Title: PRORP – Mitochondrial ribonuclease P catalytic subunit in Homo sapiens (entries 1 to 238 of 477)

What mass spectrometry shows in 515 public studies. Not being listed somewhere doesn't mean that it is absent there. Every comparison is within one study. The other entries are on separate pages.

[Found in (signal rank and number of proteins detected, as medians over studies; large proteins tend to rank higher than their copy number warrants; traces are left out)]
- BT-20 cells; #1100 of 8100 (1 study)
- GSC456 glioblastoma stem cells; #1100 of 7000 (1 study)
- N/TERT-1 keratinocytes; #1200 of 6900 (1 study)
- proximal tubular epithelial cells; #1400 of 6400 (1 study)
- skull; #1100 of 3300 (1 study)
- Mast97 cells; #1900 of 8700 (1 study)
- KCNR cells; #1900 of 8700 (1 study)
- HepAD38 cells; #1400 of 4400 (1 study)
- Huh7 cells (Homo sapiens with Severe acute respiratory syndrome coronavirus 2); #1800 of 7600 (1 study)
- T47D cells; #1600 of 5600 (5 studies, 1400 to 2800)
- blastocyst; #1700 of 5800 (1 study)
- RT-112 cells; #1100 of 2600 (1 study)
- cultured breast cell line; #1900 of 6900 (1 study)
- MAST109 cells; #2100 of 8700 (1 study)
- OV231 cells; #1900 of 7200 (1 study)
- bone marrow mesenchymal stem cells; #1900 of 7100 (1 study)
- DU145 cells; #1900 of 6200 (2 studies, 1600 to 2200)
- induced pluripotent stem cells; #2000 of 7500 (14 studies, middle half 1700 to 2700)
- Hep3B2.1-7 cells; #1900 of 6600 (1 study)
- renal proximal tubular epithelial cells; #2100 of 7500 (1 study)
- LNCaP AI cells; #2000 of 6700 (1 study)
- renal proximal tubular epithelial cells (Homo sapiens with BK polyomavirus); #2100 of 7500 (1 study)
- 293T cells; #2100 of 7600 (1 study)
- RC-K8 cells; #2200 of 7800 (1 study)
- 293T cells (Homo sapiens with Severe acute respiratory syndrome coronavirus 2); #2100 of 7600 (1 study)
- MEL202 R625G-DEG cells; #2200 of 7900 (1 study)
- occipital artery; #1600 of 4200 (1 study)
- HBLAK cells; #1300 of 2400 (1 study)
- ovarian clear cell carcinoma cells; #2000 of 6100 (1 study)
- giant cell tumor of bone cells; #2200 of 7000 (1 study)
- A549 cells (Homo sapiens with Simian adenovirus Y25 with Severe acute respiratory syndrome coronavirus 2); #2100 of 6400 (1 study)
- induced hepatocytes; #2000 of 5900 (1 study)
- SU.86.86 cells; #2400 of 7900 (1 study)
- MCF7 and T47D cells; #2300 of 7400 (1 study)
- HepG2 cells; #2200 of 7000 (16 studies, middle half 1800 to 2600)
- temporal artery; #1800 of 4200 (1 study)
- pancreatic cancer cells; #2200 of 6300 (3 studies, 1900 to 5100)
- SK-BR-3 cells; #2100 of 5600 (1 study)
- urothelial cells (Homo sapiens with BK polyomavirus); #2400 of 7500 (1 study)
- OCI-Ly1 cells; #2500 of 7900 (1 study)
- D283 Med cells; #2800 of 9600 (1 study)
- prostate tumor orthograft (Homo sapiens with Mus musculus); #1500 of 2700 (1 study)
- THP-1 macrophages (Homo sapiens with Vaccinia virus); #2400 of 7200 (1 study)
- A549 cells (Homo sapiens with Severe acute respiratory syndrome coronavirus 2); #1900 of 4500 (3 studies, 1900 to 2200)
- MCF10A cells; #2400 of 7200 (5 studies, 1500 to 2700)
- A549-hACE2 cells (Homo sapiens with Severe acute respiratory syndrome coronavirus 2); #2300 of 6700 (1 study)
- urothelial cells; #2500 of 7500 (1 study)
- iPSC-derived astrocytes; #2200 of 6000 (2 studies, 2200 to 2300)
- A549-hACE2 cells; #2400 of 6700 (1 study)
- OVCAR-3 cells; #2700 of 8700 (2 studies, 2000 to 3400)
- SW1710 cells; #1500 of 2500 (1 study)
- lymphoma cell lines; #2800 of 9100 (1 study)
- SNU-423 cells; #2400 of 6600 (1 study)
- LS1034 cells; #2600 of 7900 (1 study)
- embryonic stem cells; #2500 of 7100 (6 studies, 1200 to 4700)
- NCI-H660 cells; #2900 of 9500 (1 study)
- AGS cells; #2400 of 6500 (2 studies, 2400 to 2500)
- BT-474 cells; #2300 of 5800 (4 studies, 610 to 3200)
- RH36 cells; #2000 of 4300 (1 study)
- limbal epithelial stem cells; #1900 of 4100 (1 study)
- HEK293T cells (Homo sapiens with Severe acute respiratory syndrome coronavirus 2); #2200 of 5200 (1 study)
- osteosarcoma cells; #2600 of 7100 (1 study)
- UM-UC-3 cells; #2000 of 4100 (2 studies, 1000 to 2900)
- cervical squamous cell carcinoma cells; #2500 of 6300 (1 study)
- osteoblasts; #2600 of 7100 (1 study)
- dermal microvascular endothelial cells; #2500 of 6700 (2 studies, 2100 to 3000)
- VM-Cub-1 cells; #1500 of 2400 (1 study)
- LS180 cells; #3200 of 11000 (1 study)
- astrocytes; #2300 of 5600 (1 study)
- kidney tubulointerstitium; #2600 of 6800 (1 study)
- HaCaT cells (Homo sapiens with Human alphaherpesvirus 1); #2400 of 5800 (1 study)
- mesenchymal stem cells; #2500 of 6300 (1 study)
- HCC1937 cells; #2000 of 4100 (1 study)
- iPSC-derived endothelial cells; #2600 of 6700 (1 study)
- fibroblasts (Homo sapiens with Human betaherpesvirus 5); #2600 of 6900 (1 study)
- iPSC-derived neural cells; #2900 of 8300 (1 study)
- MFM223 and MDA-MB-231 cells; #2600 of 6900 (1 study)
- MCF-7 cells; #2600 of 6400 (20 studies, middle half 2300 to 2800)
- MDA-MB-468 cells; #2600 of 6700 (3 studies, 2300 to 4700)
- stem cell-derived cerebral organoids; #2400 of 5600 (1 study)
- SNU-C5 cells (Homo sapiens with Escherichia coli); #3100 of 9100 (1 study)
- PC-3 cells; #2700 of 6900 (7 studies, 2300 to 4300)
- PEO1 cells; #2600 of 6300 (1 study)
- umbilical vein endothelial cells; #2500 of 5900 (2 studies, 2100 to 2900)
- SNU-C5 cells; #2900 of 8000 (1 study)
- HT-1080 cells; #3000 of 8500 (2 studies)
- PSN1 cells; #3100 of 8900 (1 study)
- diffuse intrinsic pontine glioma cells; #1900 of 3300 (1 study)
- KYSE-270 cells; #3000 of 8300 (1 study)
- astrocytes (Homo sapiens with Human immunodeficiency virus 1 with Severe acute respiratory syndrome coronavirus 2); #2500 of 5600 (1 study)
- MDA-MB-231-LM2 cells; #2500 of 5600 (1 study)
- Caco-2 cells; #2600 of 5900 (2 studies, 2500 to 2700)
- KM12 cells; #2500 of 5500 (2 studies, 2500 to 2600)
- HCT116 cells; #2600 of 6000 (24 studies, middle half 2300 to 3200)
- TEX cells; #2800 of 6800 (1 study)
- liver spheroids; #2600 of 5900 (1 study)
- astrocytes (Homo sapiens with Severe acute respiratory syndrome coronavirus 2); #2600 of 5600 (1 study)
- NCI-H2030 cells; #2600 of 5600 (2 studies, 2400 to 2800)
- MDA-MB-415 cells; #2200 of 4000 (1 study)
- trophectoderm-like cells; #3200 of 8600 (1 study)
- NB1 cells; #3100 of 8300 (2 studies, 2300 to 4000)
- Huh7 cells (Homo sapiens with SARS coronavirus); #2800 of 6500 (1 study)
- LNCaP cells; #2700 of 6100 (6 studies, 1400 to 3200)
- A2780 cells; #3000 of 7600 (2 studies, 2100 to 4000)
- fibroblasts; #3000 of 7200 (2 studies, 2900 to 3000)
- Calu-3 cells; #3000 of 7400 (2 studies, 2000 to 4000)
- iPSC-derived neurons; #3200 of 8100 (3 studies, 2200 to 4200)
- KBM-7 cells; #3100 of 7500 (1 study)
- MDA-MB-231 cells; #2800 of 6500 (10 studies, middle half 2600 to 3100)
- OV81.2 cells; #3000 of 7200 (1 study)
- CuFi-5 cells; #2200 of 3700 (1 study)
- SH-SY5Y cells; #3200 of 8000 (10 studies, middle half 2400 to 3700)
- valve interstitial cells; #3100 of 7600 (1 study)
- JJN-3 cells; #3300 of 8400 (1 study)
- germinal vesicle oocytes; #2800 of 6000 (1 study)
- C-28/I2 cells; #2200 of 3800 (1 study)
- LS174T cells; #2800 of 6000 (1 study)
- iPSC-derived cardiomyocyte differentiation culture; #2400 of 4400 (1 study)
- hESC-derived organoids; #3100 of 7200 (1 study)
- BE(2)-C cells; #3200 of 7400 (1 study)
- N/TERT keratinocytes; #2500 of 4700 (1 study)
- T2 cells; #2500 of 4700 (1 study)
- A673 cells; #2800 of 5900 (2 studies, 1900 to 3800)
- A549 cells; #3000 of 6500 (23 studies, middle half 2400 to 3600)
- COR-L24 cells; #3400 of 8500 (1 study)
- myocardium; #2900 of 6000 (1 study)
- QH cells; #2200 of 3500 (1 study)
- HBEC3-KT cells; #2500 of 4600 (1 study)
- AsPC-1 cells; #3100 of 6700 (1 study)
- pancreatic islets; #2600 of 4700 (1 study)
- NCI-H1568 cells; #3200 of 7200 (1 study)
- T-ALL cells; #3300 of 7500 (1 study)
- NCI-H929 cells; #3500 of 8500 (1 study)
- LM2 cells; #3300 of 7400 (1 study)
- DLD-1 cells; #3600 of 8900 (3 studies, 2900 to 4700)
- iPSC-derived macrophages; #3600 of 9100 (1 study)
- HMC3 cells; #3400 of 8100 (2 studies, 3300 to 3600)
- SK-N-BE(2) cells; #3100 of 6600 (2 studies, 3000 to 3200)
- GP2d cells; #3000 of 6200 (1 study)
- SCC-25 cells; #2200 of 3300 (1 study)
- THP-1 macrophages; #3100 of 6300 (2 studies, 2500 to 3600)
- embryoid bodies; #3300 of 7200 (1 study)
- OVCAR-8 cells; #3100 of 6300 (2 studies, 3000 to 3200)
- A549 cells (Homo sapiens with Influenza A virus); #3600 of 8600 (3 studies, 2300 to 4300)
- Caco-2 cells (Homo sapiens with Severe acute respiratory syndrome coronavirus 2); #2800 of 5100 (4 studies, 2400 to 3300)
- iPSC-derived cardiomyocytes; #3100 of 6400 (4 studies, 2600 to 3500)
- iPSC-derived cardiac cells; #3200 of 6800 (1 study)
- MIA PaCa-2 cells; #3200 of 6800 (5 studies, 2100 to 4400)
- naive pluripotent stem cells; #2600 of 4300 (1 study)
- A549 cells (Homo sapiens with Human adenovirus C serotype 5); #2900 of 5600 (1 study)
- KM12C cells; #3200 of 6800 (1 study)
- KM12SM cells; #3200 of 6700 (1 study)
- SW1463 cells; #3700 of 8600 (1 study)
- colon cancer cells; #3100 of 6100 (1 study)
- 1321N1 cells; #4100 of 11000 (1 study)
- PANC-1 cells; #3500 of 7800 (3 studies, 3100 to 4000)
- pericytes; #3200 of 6500 (1 study)
- RD cells; #3500 of 7700 (2 studies, 2500 to 4500)
- tumor pericytes; #3000 of 5600 (1 study)
- RKO cells; #3200 of 6500 (6 studies, 2000 to 4300)
- low-grade serous ovarian cancer cells; #2300 of 3400 (1 study)
- bronchial epithelial cells; #3000 of 5500 (1 study)
- kidney tubular epithelial cells; #3900 of 9200 (1 study)
- DAOY cells; #3100 of 5900 (2 studies, 2800 to 3400)
- SK-MEL-2 cells; #3300 of 6600 (1 study)
- colorectal cancer organoids; #3200 of 6300 (2 studies, 2500 to 3900)
- SUM159PT cells; #3000 of 5600 (4 studies, 2200 to 3400)
- 451Lu cells; #2600 of 4000 (1 study)
- Ramos cells; #3300 of 6700 (2 studies, 2900 to 3700)
- CD4+ T cells; #3600 of 7700 (2 studies, 2100 to 5100)
- hTERT RPE-1 cells; #3600 of 7800 (2 studies, 2100 to 5100)
- Huh7 cells; #3500 of 7500 (8 studies, middle half 3200 to 3900)
- T24 cells; #3600 of 7700 (2 studies, 2800 to 4400)
- 1BR3-hTERT cells; #3500 of 7400 (1 study)
- bronchial epithelial cells (Homo sapiens with Severe acute respiratory syndrome coronavirus 2); #3000 of 5400 (1 study)
- SaOS-2 cells; #3500 of 7000 (1 study)
- bladder cancer cell lines; #2900 of 4900 (1 study)
- bronchial epithelial cells (Homo sapiens with Severe acute respiratory syndrome-related coronavirus); #3100 of 5400 (1 study)
- prostate cancer cells; #3800 of 8400 (2 studies, 2300 to 5300)
- keratinocytes; #2700 of 4200 (1 study)
- HEK293T cells; #3500 of 7000 (23 studies, middle half 2800 to 4000)
- heart; #2800 of 4400 (1 study)
- T-REx-293 cells; #4000 of 8900 (1 study)
- Jurkat cells; #3700 of 7500 (9 studies, middle half 3100 to 4100)
- WM239A cells; #3600 of 7200 (1 study)
- HCCLM3 cells; #3200 of 5800 (1 study)
- ERα-CALUX cells; #2900 of 4700 (1 study)
- ChiPS4 cells; #2700 of 3900 (1 study)
- patient-derived tumoroids; #3500 of 6600 (1 study)
- pericytes (Homo sapiens with Human immunodeficiency virus 1 with Severe acute respiratory syndrome coronavirus 2); #3500 of 6500 (1 study)
- granulosa cells; #2900 of 4600 (1 study)
- endothelial colony forming cells; #3900 of 8300 (1 study)
- A375 cells; #3900 of 8100 (3 studies, 3500 to 4800)
- 2-cell embryo; #3400 of 6100 (1 study)
- Huh7 cells (Homo sapiens with MERS coronavirus); #3600 of 6900 (1 study)
- MOLM-13 cells; #3500 of 6600 (2 studies, 2600 to 4500)
- NCI-H1975 cells; #3900 of 7900 (1 study)
- EGI-1 cells; #3300 of 5800 (1 study)
- HAP1 cells; #3700 of 7100 (9 studies, middle half 3300 to 4000)
- HFFF-TERT fibroblasts (Homo sapiens with Human betaherpesvirus 5); #3700 of 7000 (2 studies, 3600 to 3700)
- EA.hy926 cells; #3900 of 7900 (2 studies, 3600 to 4200)
- HaCaT cells; #4000 of 8400 (3 studies, 2300 to 4200)
- cerebral organoids; #3400 of 6100 (2 studies, 2300 to 4500)
- gastric cancer cell lines; #3800 of 7500 (1 study)
- pericytes (Homo sapiens with Severe acute respiratory syndrome coronavirus 2); #3600 of 6500 (1 study)
- K562 cells; #3700 of 7000 (12 studies, middle half 3300 to 4100)
- A431 cells; #4000 of 8000 (2 studies, 3900 to 4000)
- EBC-1 cells; #3700 of 7100 (1 study)
- induced neurons; #3900 of 7600 (3 studies, 3200 to 4600)
- lung; #4200 of 8800 (1 study)
- OKF6/TERT1 cells; #2900 of 4100 (1 study)
- A-498 cells; #3900 of 7400 (1 study)
- U937 cells; #3900 of 7300 (1 study)
- BT-549 cells; #3900 of 7200 (2 studies, 2800 to 4900)
- MM.1S cells; #3800 of 6900 (2 studies, 3700 to 3800)
- A549-ACE2 cells (Homo sapiens with Severe acute respiratory syndrome coronavirus 2); #3500 of 6000 (2 studies, 3400 to 3700)
- retinal pigment epithelium; #3900 of 7100 (1 study)
- brain; #3600 of 6300 (1 study)
- A549-ACE2 cells (Homo sapiens with Severe acute respiratory syndrome-related coronavirus); #3500 of 5700 (1 study)
- breast tumor; #3800 of 6700 (1 study)
- cholangiocytes; #4000 of 7500 (1 study)
- HFFF2 cells; #3800 of 6700 (1 study)
- Calu-3 cells (Homo sapiens with Severe acute respiratory syndrome coronavirus 2); #4000 of 7400 (3 studies, 2400 to 4000)
- THP-1 cells; #3600 of 6000 (4 studies, 2500 to 4200)
- SK-N-BE(2) cells (Homo sapiens with Human alphaherpesvirus 3); #3500 of 5600 (1 study)
- SK-MEL-147 cells; #4100 of 8000 (1 study)
- neural progenitor cells; #4000 of 7500 (2 studies, 3200 to 4800)
- dermal lymphatic endothelial cells; #3200 of 4600 (1 study)
- cultured cancer cells; #4200 of 8300 (1 study)
- MelJuSo cells; #3800 of 6700 (1 study)
- Merkel cell carcinoma xenograft tumor (Homo sapiens with Mus musculus); #4800 of 11000 (1 study)
- bone marrow plasma cells; #3600 of 5900 (1 study)
- SK-N-SH cells (Homo sapiens with Severe acute respiratory syndrome coronavirus 2); #3200 of 4600 (1 study)
- A549-ACE2 cells; #3700 of 6000 (2 studies, 3600 to 3700)
- differentiated neural progenitor cells; #3700 of 5900 (1 study)
- iPSC-derived myoblasts; #3600 of 5700 (1 study)
- HUVEC; #4100 of 7500 (4 studies, 2100 to 5300)
- liver; #3900 of 6600 (4 studies, 3700 to 4700)